## Zea mays ZEAMMB73_Zm00001d039173 – submitted name: Hypersensitive induced reaction3

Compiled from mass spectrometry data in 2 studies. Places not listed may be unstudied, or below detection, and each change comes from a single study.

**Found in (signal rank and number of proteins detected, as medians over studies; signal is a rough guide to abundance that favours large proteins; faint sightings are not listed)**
* root — no. 1100 of 5200 (1 study)

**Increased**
* live vs autoclaved Andropogon inoculum, both under ambient moisture, in roots of greenhouse-grown maize plants inoculated with Andropogon virginicus soil rhizobiota: 2.2x (n=3)

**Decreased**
* Herbaspirillum seropedicae HRC54 inoculation vs uninoculated, in roots of maize seedlings (var. Dekalb 7815) grown in CaCl2 solution: 2.7x (n=3)